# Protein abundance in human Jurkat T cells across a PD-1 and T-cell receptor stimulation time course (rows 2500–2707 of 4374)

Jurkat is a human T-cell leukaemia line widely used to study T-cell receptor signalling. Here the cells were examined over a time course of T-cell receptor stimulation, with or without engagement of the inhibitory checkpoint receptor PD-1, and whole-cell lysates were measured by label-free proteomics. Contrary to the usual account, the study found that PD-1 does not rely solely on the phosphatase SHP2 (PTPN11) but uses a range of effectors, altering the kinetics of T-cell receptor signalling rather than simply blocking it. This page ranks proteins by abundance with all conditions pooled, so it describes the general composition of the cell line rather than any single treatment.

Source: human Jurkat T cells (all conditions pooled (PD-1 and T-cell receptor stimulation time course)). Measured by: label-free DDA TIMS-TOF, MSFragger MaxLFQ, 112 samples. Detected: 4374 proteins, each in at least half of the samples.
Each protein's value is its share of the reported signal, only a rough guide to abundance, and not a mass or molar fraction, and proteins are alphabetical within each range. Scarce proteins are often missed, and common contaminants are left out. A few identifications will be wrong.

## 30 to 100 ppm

* AAK1
* ACAP2
* ACSS1
* ADNP
* ADPRS
* ALG6
* ANAPC4
* ANK2
* ANKRD50
* AP2S1
* APOL2
* ATAD1
* ATPAF1
* ATXN3
* BAG3
* BAG5
* BRCA1
* BRI3BP
* BUB1B
* BUD13
* BUD31
* C5orf22
* CAMK4
* CCNB1
* CCNK
* CCZ1B
* CD2BP2
* CDCA7L
* CENPH
* CEP135
* CHMP7
* CLPX
* COQ8A
* CPT2
* CSNK1A1
* CUTA
* DCAF13
* DCAKD
* DCTD
* DDA1
* DDX41
* DDX52
* DHRS7
* DHX8
* DIMT1
* DRG2
* DSN1
* EIPR1
* ELP1
* EPN1
* ERGIC1
* ESF1
* EXOSC8
* EZH2
* FAM169A
* FANCI
* FDXR
* FHIP2A
* FKBP15
* FKBP7
* FLOT1
* FLOT2
* FNTA
* FSD1
* FTO
* GCSH
* GDAP1
* GEMIN4
* GGCT
* GLA
* GMNN
* GMPPA
* GNA13
* GOLGB1
* GSTZ1
* GTF2H2
* GTF3C4
* GTSF1
* HECTD1
* HECTD3
* HLA-C
* HS1BP3
* HSD17B7
* HSPA14
* IGBP1
* IGFBP2
* ILK
* INF2
* INTS7
* KCMF1
* KDM8
* KIAA1143
* KYAT3
* LAMTOR2
* LARP4B
* LRWD1
* LYPLA1
* MAEA
* MAIP1
* MDP1
* MED13
* METTL13
* METTL16
* MIS12
* MKLN1
* MMGT1
* MORF4L2
* MPHOSPH6
* MRFAP1
* MRPS2
* MRPS25
* MRPS35
* MRRF
* MTOR
* NCBP3
* NCOR1
* NDUFC2
* NFKBIA
* NME7
* NMRAL1
* NUDT11
* NUFIP2
* NUP88
* OGA
* OPA1
* OTUD6B
* OXA1L
* PCK2
* PCM1
* PDE12
* PDLIM5
* PDXDC1
* PDXK
* PFKFB2
* PI16
* PIP4K2B
* PITHD1
* PLS1
* PNO1
* POLR1B
* POLR1G
* POP7
* PPHLN1
* PPP3CA
* PPWD1
* PRAF2
* PRKAB1
* PRKD2
* PTPN7
* PTTG1
* PWP1
* QTRT1
* RAB4A
* RAVER1
* RDX
* RHEB
* RNF113A
* RNF138
* RNF40
* RNMT
* RPF1
* RPF2
* RPGRIP1
* RPL24
* RPL35
* RPS6KA3
* RSRC1
* SCAMP1
* SCOC
* SDAD1
* SKA3
* SLBP
* SLC35E1
* SMG9
* SMIM24
* SMYD2
* SMYD3
* SPAG9
* SPTLC1
* SPTLC2
* STAT6
* SYNE2
* TBC1D2B
* TBC1D4
* TBRG4
* TELO2
* TEX30
* TIMM10
* TM9SF4
* TMCO1
* TMEM30A
* TRAPPC1
* TRIM32
* TRIP13
* TRMT13
* UAP1
* UBE2F
* UBE2G2
* UBE3C
* VPS33B
* VPS35L
* WAS
* WASF1
* WASHC2A
* WDR26
* WTAP
* YEATS4
* ZMAT2